Phosphatidylserine species in lipid droplets from cow corpus luteum

Steroidogenic cells of the corpus luteum, which secretes progesterone, carry abundant cytoplasmic lipid droplets. These droplets were isolated from cow luteal tissue by sucrose-gradient flotation, and phosphatidylserines and lysophosphatidylserines in their extracts were quantified by negative-mode targeted LC-MS/MS.

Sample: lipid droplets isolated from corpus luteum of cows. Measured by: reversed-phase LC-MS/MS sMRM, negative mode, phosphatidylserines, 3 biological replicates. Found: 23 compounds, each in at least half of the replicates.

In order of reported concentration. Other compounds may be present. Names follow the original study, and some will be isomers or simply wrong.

| Compound | Found in |
| --- | --- |
| PS 40:5 | 3/3 |
| PS 40:4 | 3/3 |
| PS 36:1 | 3/3 |
| PS 38:3 | 3/3 |
| PS 36:2 | 3/3 |
| PS 38:2 | 3/3 |
| PS 38:4 | 3/3 |
| PS 34:1 | 3/3 |
| PS 40:6 | 3/3 |
| PS 38:5 | 3/3 |
| PS 38:1 | 3/3 |
| PS 36:3 | 3/3 |
| PS 40:3 | 2/3 |
| LPS 18:0 | 3/3 |
| PS 34:2 | 3/3 |
| LPS 22:6 | 3/3 |
| LPS 18:1 | 3/3 |
| PS 34:0 | 2/3 |
| LPS 20:3 | 2/3 |
| PS 36:0 | 2/3 |
| LPS 18:2 | 2/3 |
| LPS 20:2 | 2/3 |
| LPS 20:1 | 2/3 |

PS 40:5 leads, with PS 40:4, 36:1 and 38:3 next, a pattern rich in long, polyunsaturated chains. Lyso forms are minor.